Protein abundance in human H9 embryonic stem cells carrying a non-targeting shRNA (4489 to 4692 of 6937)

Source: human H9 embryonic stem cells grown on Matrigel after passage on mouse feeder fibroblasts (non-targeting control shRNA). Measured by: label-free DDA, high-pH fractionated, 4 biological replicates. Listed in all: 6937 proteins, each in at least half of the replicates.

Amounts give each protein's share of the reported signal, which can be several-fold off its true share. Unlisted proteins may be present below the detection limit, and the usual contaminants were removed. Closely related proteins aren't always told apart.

Rank	Gene	Name	Share (ppm)
4489	TOM1L1	TOM1-like protein 1	14
4490	IKBKG	NF-kappa-B essential modulator	14
4491	TAF8	Transcription initiation factor TFIID subunit 8	14
4492	SLC35E1	Solute carrier family 35 member E1	14
4493	ERBIN	Erbin	14
4494	WDR45B	WD repeat domain phosphoinositide-interacting protein 3	14
4495	TBC1D5	TBC1 domain family member 5	14
4496	NSMCE2	E3 SUMO-protein ligase NSE2	14
4497	PSMD10	26S proteasome non-ATPase regulatory subunit 10	14
4498	MON2	Protein MON2 homolog	14
4499	SDF2	Stromal cell-derived factor 2	14
4500	EMC4	ER membrane protein complex subunit 4	14
4501	VEZT	Vezatin	14
4502	RAMAC	RNA guanine-N7 methyltransferase activating subunit	14
4503	AK6	Adenylate kinase isoenzyme 6	14
4504	RASA3	Ras GTPase-activating protein 3	14
4505	NTAN1	Protein N-terminal asparagine amidohydrolase	14
4506	ENY2	Transcription and mRNA export factor ENY2	14
4507	NENF	Neudesin	14
4508	REPS1	RalBP1-associated Eps domain-containing protein 1	14
4509	Zmat2	Zinc finger matrin-type protein 2	14
4510	TMEM131L	Transmembrane protein 131-like	14
4511	NOTCH3	Neurogenic locus notch homolog protein 3	14
4512	INIP	SOSS complex subunit C	14
4513	CLIC1	Chloride intracellular channel protein 1	14
4514	ERCC4	DNA repair endonuclease XPF	14
4515	DHX34	Probable ATP-dependent RNA helicase DHX34	14
4516	DCBLD2	Discoidin, CUB and LCCL domain-containing protein 2	14
4517	ECHDC3	Enoyl-CoA hydratase domain-containing protein 3, mitochondrial	14
4518	LACTB2	Endoribonuclease LACTB2	14
4519	SCO2	Protein SCO2 homolog, mitochondrial	14
4520	WDR76	WD repeat-containing protein 76	14
4521	YTHDC2	3'-5' RNA helicase YTHDC2	14
4522	ZMYM1	Zinc finger MYM-type protein 1	14
4523	PLEKHG3	Pleckstrin homology domain-containing family G member 3	14
4524	TMEM59	Transmembrane protein 59	14
4525	UBN2	Ubinuclein-2	14
4526	DOCK9	Dedicator of cytokinesis protein 9	14
4527	SLC16A2	Monocarboxylate transporter 8	14
4528	NF2	Merlin	14
4529	ERG28	Ergosterol biosynthetic protein 28 homolog	14
4530	ZBED1	E3 SUMO-protein ligase ZBED1	14
4531	DEGS1	Sphingolipid delta(4)-desaturase DES1	14
4532	MDP1	Magnesium-dependent phosphatase 1	14
4533	RANGRF	Ran guanine nucleotide release factor	14
4534	PDZD4	PDZ domain-containing protein 4	14
4535	Cnot4	CCR4-NOT transcription complex subunit 4	14
4536	ZNF574	Zinc finger protein 574	14
4537	Ahcyl1	S-adenosylhomocysteine hydrolase-like protein 1	14
4538	TEAD4	Transcriptional enhancer factor TEF-3	14
4539	NPAT	Protein NPAT	14
4540	C5orf22	UPF0489 protein C5orf22	14
4541	CCNYL1	Cyclin-Y-like protein 1	14
4542	KCTD10	BTB/POZ domain-containing adapter for CUL3-mediated RhoA degradation protein 3	14
4543	LAMC3	Laminin subunit gamma-3	14
4544	TRAPPC1	Trafficking protein particle complex subunit 1	14
4545	GRPEL2	GrpE protein homolog 2, mitochondrial	14
4546	Dctn5	Dynactin subunit 5	14
4547	XIAP	E3 ubiquitin-protein ligase XIAP	14
4548	ATP6V1G1	V-type proton ATPase subunit G 1	14
4549	SP2	Transcription factor Sp2	14
4550	MEAK7	MTOR-associated protein MEAK7	14
4551	TMEM132A	Transmembrane protein 132A	14
4552	AAMDC	Mth938 domain-containing protein	14
4553	NECAP1	Adaptin ear-binding coat-associated protein 1	14
4554	TK1	Thymidine kinase, cytosolic	14
4555	NBEAL2	Neurobeachin-like protein 2	14
4556	LMTK2	Serine/threonine-protein kinase LMTK2	14
4557	WRNIP1	ATPase WRNIP1	14
4558	Ap3s2	AP-3 complex subunit sigma-2	14
4559	TYW1/TYW1B	S-adenosyl-L-methionine-dependent tRNA 4-demethylwyosine synthase TYW1	13
4560	PSMD9	26S proteasome non-ATPase regulatory subunit 9	13
4561	CEP192	Centrosomal protein of 192 kDa	13
4562	ZNF48	Zinc finger protein 48	13
4563	TRIM26	Tripartite motif-containing protein 26	13
4564	PTGR2	Prostaglandin reductase 2	13
4565	Dctn6	Dynactin subunit 6	13
4566	ABCB10	ATP-binding cassette sub-family B member 10, mitochondrial	13
4567	SEC23A	Protein transport protein Sec23A	13
4568	CHM	Rab proteins geranylgeranyltransferase component A 1	13
4569	Eif1b	Eukaryotic translation initiation factor 1b	13
4570	PRKACB	cAMP-dependent protein kinase catalytic subunit beta	13
4571	OTUD4	OTU domain-containing protein 4	13
4572	ARK2N	Protein ARK2N	13
4573	MAD2L2	Mitotic spindle assembly checkpoint protein MAD2B	13
4574	CERS6	Ceramide synthase 6	13
4575	POLR1D	DNA-directed RNA polymerases I and III subunit RPAC2	13
4576	CBR4	3-oxoacyl-[acyl-carrier-protein] reductase	13
4577	KYAT1	Kynurenine--oxoglutarate transaminase 1	13
4578	ESS2	Splicing factor ESS-2 homolog	13
4579	Rraga/Rragb	Ras-related GTP-binding protein A	13
4580	CCN1	CCN family member 1	13
4581	EDRF1	Erythroid differentiation-related factor 1	13
4582	CTSV	Cathepsin L2	13
4583	PKP4	Plakophilin-4	13
4584	DIAPH3	Protein diaphanous homolog 3	13
4585	Mapk9	Mitogen-activated protein kinase 9	13
4586	C1orf52	UPF0690 protein C1orf52	13
4587	GPR89A/GPR89B	Golgi pH regulator A	13
4588	PACS1	Phosphofurin acidic cluster sorting protein 1	13
4589	GRB10	Growth factor receptor-bound protein 10	13
4590	CRYM	Ketimine reductase mu-crystallin	13
4591	RBM38/RBM24	RNA-binding protein 38	13
4592	BANP	Protein BANP	13
4593	RUFY1	RUN and FYVE domain-containing protein 1	13
4594	VMA12	Vacuolar ATPase assembly protein VMA12	13
4595	RPP40	Ribonuclease P protein subunit p40	13
4596	KDM6A	Lysine-specific demethylase 6A	13
4597	LAPTM4B	Lysosomal-associated transmembrane protein 4B	13
4598	CYBC1	Cytochrome b-245 chaperone 1	13
4599	LRRFIP2	Leucine-rich repeat flightless-interacting protein 2	13
4600	C18orf21	UPF0711 protein C18orf21	13
4601	BPHL	Serine hydrolase BPHL	13
4602	PEG10	Retrotransposon-derived protein PEG10	13
4603	EIF1AD	Probable RNA-binding protein EIF1AD	13
4604	BCL7B	B-cell CLL/lymphoma 7 protein family member B	13
4605	SETMAR	Histone-lysine N-methyltransferase SETMAR	13
4606	ZBTB2	Zinc finger and BTB domain-containing protein 2	13
4607	COG5	Conserved oligomeric Golgi complex subunit 5	13
4608	METTL9	Protein-L-histidine N-pros-methyltransferase	13
4609	PI4KB	Phosphatidylinositol 4-kinase beta	13
4610	BSCL2	Seipin	13
4611	GPBP1	Vasculin	13
4612	SNX17	Sorting nexin-17	13
4613	POLE2	DNA polymerase epsilon subunit 2	13
4614	SIRT6	NAD-dependent protein deacylase sirtuin-6	13
4615	ARL5B	ADP-ribosylation factor-like protein 5B	13
4616	MEAF6	Chromatin modification-related protein MEAF6	13
4617	FKBP14	Peptidyl-prolyl cis-trans isomerase FKBP14	13
4618	USP33	Ubiquitin carboxyl-terminal hydrolase 33	13
4619	STX1B	Syntaxin-1B	13
4620	ALG3	Dol-P-Man:Man(5)GlcNAc(2)-PP-Dol alpha-1,3-mannosyltransferase	13
4621	AGAP1	Arf-GAP with GTPase, ANK repeat and PH domain-containing protein 1	13
4622	DPH6	Diphthine--ammonia ligase	13
4623	STK24	Serine/threonine-protein kinase 24	13
4624	TMEM97	Sigma intracellular receptor 2	13
4625	MID1IP1	Mid1-interacting protein 1	13
4626	RPP25L	Ribonuclease P protein subunit p25-like protein	13
4627	Sec61a2	Protein transport protein Sec61 subunit alpha isoform 2	13
4628	PUS3	tRNA pseudouridine(38/39) synthase	13
4629	SEPTIN8	Septin-8	13
4630	DEPDC1B	DEP domain-containing protein 1B	13
4631	DLG5	Disks large homolog 5	13
4632	PCYT1A	Choline-phosphate cytidylyltransferase A	13
4633	HLA-C	HLA class I histocompatibility antigen, C alpha chain	13
4634	SUFU	Suppressor of fused homolog	13
4635	MYL6B	Myosin light chain 6B	13
4636	BRPF3	Bromodomain and PHD finger-containing protein 3	13
4637	Tead1	Transcriptional enhancer factor TEF-1	13
4638	PCGF6	Polycomb group RING finger protein 6	13
4639	Arih1	E3 ubiquitin-protein ligase ARIH1	13
4640	ADO	2-aminoethanethiol dioxygenase	13
4641	PECR	Peroxisomal trans-2-enoyl-CoA reductase	13
4642	TTC39C	Tetratricopeptide repeat protein 39C	13
4643	MYD88	Myeloid differentiation primary response protein MyD88	13
4644	ERICH1	Glutamate-rich protein 1	13
4645	CAPN15	Calpain-15	13
4646	FPGS	Folylpolyglutamate synthase, mitochondrial	13
4647	BICD2	Protein bicaudal D homolog 2	13
4648	INTS5	Integrator complex subunit 5	13
4649	ABL1	Tyrosine-protein kinase ABL1	13
4650	GXYLT1	Glucoside xylosyltransferase 1	13
4651	NR3C1	Glucocorticoid receptor	13
4652	FOXO1	Forkhead box protein O1	13
4653	PHYH	Phytanoyl-CoA dioxygenase, peroxisomal	13
4654	Pip4k2a	Phosphatidylinositol 5-phosphate 4-kinase type-2 alpha	13
4655	TMEM161A	Transmembrane protein 161A	13
4656	ARRB2	Beta-arrestin-2	13
4657	SKA1	SKA complex subunit 1	12
4658	PDZD8	PDZ domain-containing protein 8	12
4659	VEZF1	Vascular endothelial zinc finger 1	12
4660	TPM1	Tropomyosin alpha-1 chain	12
4661	OGDHL	2-oxoglutarate dehydrogenase-like, mitochondrial	12
4662	SGSH	N-sulphoglucosamine sulphohydrolase	12
4663	MYO19	Unconventional myosin-XIX	12
4664	PSEN1	Presenilin-1	12
4665	HPS6	BLOC-2 complex member HPS6	12
4666	SERPINE2	Glia-derived nexin	12
4667	SPTLC2	Serine palmitoyltransferase 2	12
4668	PDPK1/PDPK2P	3-phosphoinositide-dependent protein kinase 1	12
4669	MAPKAP1	Target of rapamycin complex 2 subunit MAPKAP1	12
4670	TMEM9	Proton-transporting V-type ATPase complex assembly regulator TMEM9	12
4671	FADD	FAS-associated death domain protein	12
4672	CHSY1	Chondroitin sulfate synthase 1	12
4673	RAB31	Ras-related protein Rab-31	12
4674	LRRC8D	Volume-regulated anion channel subunit LRRC8D	12
4675	RHPN2	Rhophilin-2	12
4676	NR2C1	Nuclear receptor subfamily 2 group C member 1	12
4677	FUNDC2	FUN14 domain-containing protein 2	12
4678	ERI1	3'-5' exoribonuclease 1	12
4679	XPO4	Exportin-4	12
4680	HPCAL1	Hippocalcin-like protein 1	12
4681	RPAP2	Putative RNA polymerase II subunit B1 CTD phosphatase RPAP2	12
4682	ZNF101	Zinc finger protein 101	12
4683	JAK1	Tyrosine-protein kinase JAK1	12
4684	ACBD6	Acyl-CoA-binding domain-containing protein 6	12
4685	PLPP6	Polyisoprenoid diphosphate/phosphate phosphohydrolase PLPP6	12
4686	GGT1/GGT3P/GGT2P	Glutathione hydrolase 1 proenzyme	12
4687	DSN1	Kinetochore-associated protein DSN1 homolog	12
4688	FAHD1	Oxaloacetate tautomerase FAHD1, mitochondrial	12
4689	BRCA2	Breast cancer type 2 susceptibility protein	12
4690	NKTR	NK-tumor recognition protein	12
4691	Fcf1	rRNA-processing protein FCF1 homolog	12
4692	CLCN7	H(+)/Cl(-) exchange transporter 7	12